# Glycerophospholipids in pooled human reference plasma (NIST SRM 1950)

This standard reference plasma was pooled from 100 adults aged 40 to 50 of both sexes, with an ethnic mix that reflects the US population. Its glycerophospholipids were measured by liquid chromatography–mass spectrometry. These include phosphatidylcholines (PC), phosphatidylethanolamines (PE), their ether and plasmalogen forms, lysophospholipids, and minor classes such as PI, PS, PG and PA.

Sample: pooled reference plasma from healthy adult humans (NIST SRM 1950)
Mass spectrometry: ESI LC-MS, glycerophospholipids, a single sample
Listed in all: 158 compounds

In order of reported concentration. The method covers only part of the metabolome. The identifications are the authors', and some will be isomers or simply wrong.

| Rank | Compound |
| --- | --- |
| 1 | PC 38:4 |
| 2 | PC 36:2 |
| 3 | PC 34:2 |
| 4 | PC 36:4 |
| 5 | PC 36:3 |
| 6 | PC 40:2 |
| 7 | PC 36:1 |
| 8 | PC 34:1 |
| 9 | PC 38:5 |
| 10 | PC 40:6 |
| 11 | PC 40:5 |
| 12 | PC 38:6 |
| 13 | PE O-38:5 or PE P-38:4 |
| 14 | PC O-38:5 or PC P-38:4 |
| 15 | PE 38:4 |
| 16 | PC 38:2 |
| 17 | PC 40:4 |
| 18 | PE O-38:6 or PE P-38:5 |
| 19 | LPC 16:0 |
| 20 | PE 36:2 |
| 21 | PC O-36:4 or PC P-36:3 |
| 22 | PC 32:1 |
| 23 | PC 40:8 |
| 24 | LPC 18:0 |
| 25 | PC 40:7 |
| 26 | PE 36:4 |
| 27 | PE 38:5 |
| 28 | PE O-36:5 or PE P-36:4 |
| 29 | PE 38:6 |
| 30 | LPC 18:2 |
| 31 | PE 36:3 |
| 32 | PE O-40:7 |
| 33 | LPC 18:1 |
| 34 | PE 36:0 |
| 35 | PC 34:3 |
| 36 | PE O-36:3 or PE P-36:2 |
| 37 | PC 36:5 |
| 38 | PE 34:2 |
| 39 | PE O-36:4 or PE P-36:3 |
| 40 | PC O-38:3 or PC P-38:2 |
| 41 | PE O-40:6 |
| 42 | PC 32:0 |
| 43 | PI 38:4 |
| 44 | PE 38:1 |
| 45 | PE 40:6 |
| 46 | PC 32:2 |
| 47 | PE 36:1 |
| 48 | PC 36:0 |
| 49 | LPE 18:2 |
| 50 | PE O-40:5 |
| 51 | PC 34:0 |
| 52 | LPE 18:0 |
| 53 | PE P-34:2 |
| 54 | LPE 20:4 |
| 55 | PE 38:3 |
| 56 | LPE 18:1 |
| 57 | PC O-36:2 or PC P-36:1 |
| 58 | PE 34:1 |
| 59 | LPC 20:4 |
| 60 | PE O-36:2 or PE P-36:1 |
| 61 | PE 40:5 |
| 62 | PI 36:2 |
| 63 | PE 36:5 |
| 64 | PC O-34:2 |
| 65 | PE P-34:1 |
| 66 | LPE 22:6 |
| 67 | LPC 16:1 |
| 68 | LPE 16:0 |
| 69 | LPC 20:3 |
| 70 | PC O-34:1 |
| 71 | PI 34:2 |
| 72 | PC O-36:1 or PC P-36:0 |
| 73 | PE 40:7 |
| 74 | PE 40:4 |
| 75 | PS 36:0 |
| 76 | PE P-42:5 |
| 77 | PI 38:3 |
| 78 | PI 34:1 |
| 79 | PI 36:1 |
| 80 | PE 40:1 |
| 81 | LPC P-16:0 |
| 82 | PE P-42:6 |
| 83 | PE 42:6 |
| 84 | PG 36:1 |
| 85 | LPC 22:6 |
| 86 | PE 42:5 |
| 87 | PI 38:5 |
| 88 | PI 36:4 |
| 89 | PE 42:7 |
| 90 | PI 36:3 |
| 91 | PC 30:1 |
| 92 | LPC 22:5 |
| 93 | PG 38:6 |
| 94 | LPC O-18:0 |
| 95 | PE 32:1 |
| 96 | PE 42:1 |
| 97 | PE 34:0 |
| 98 | PE 38:2 |
| 99 | PI 32:1 |
| 100 | PS 36:1 |
| 101 | PS 40:6 |
| 102 | PG 38:5 |
| 103 | PG 34:1 |
| 104 | PI 36:5 |
| 105 | PI 40:6 |
| 106 | PI 38:6 |
| 107 | LPC O-16:0 |
| 108 | PS 38:4 |
| 109 | PI 40:5 |
| 110 | PI 34:0 |
| 111 | PI 40:4 |
| 112 | PG 36:5 |
| 113 | PG 36:3 |
| 114 | PG 40:4 |
| 115 | PS 36:2 |
| 116 | LPE 22:1 |
| 117 | PS 34:0 |
| 118 | PS 38:5 |
| 119 | PI 36:0 |
| 120 | PS 38:1 |
| 121 | PS 32:1 |
| 122 | PA 36:0 |
| 123 | PA 34:0 |
| 124 | PA 36:2 |
| 125 | PG 36:4 |
| 126 | PI 40:3 |
| 127 | PA 38:5 |
| 128 | PA 36:4 |
| 129 | PA 32:1 |
| 130 | PS 38:3 |
| 131 | PG 36:2 |
| 132 | PG 38:4 |
| 133 | PI 38:2 |
| 134 | PS 38:2 |
| 135 | PS 34:1 |
| 136 | PA 32:0 |
| 137 | PG 40:7 |
| 138 | PS 36:4 |
| 139 | PS 40:7 |
| 140 | PA 38:4 |
| 141 | PS 38:6 |
| 142 | PG 40:5 |
| 143 | PS 34:2 |
| 144 | PA 34:1 |
| 145 | PG 40:6 |
| 146 | PA 34:2 |
| 147 | PA 38:2 |
| 148 | PS 36:3 |
| 149 | PA 38:3 |
| 150 | PA 36:1 |
| 151 | PA 36:3 |
| 152 | PG 40:9 |
| 153 | PS 40:5 |
| 154 | PG 40:8 |
| 155 | PS 40:4 |
| 156 | PS 40:3 |
| 157 | PG 34:2 |
| 158 | PA 38:6 |

Phosphatidylcholine species dominate, mainly those with 34 to 40 total acyl carbons, as expected for lipoprotein surfaces. The most abundant PE species is ether-linked (PE O-38:5 or PE P-38:4), and ether-linked forms, including plasmalogens, make up a large share of the PE. PS, PG and PA species fall near the bottom of the ranking.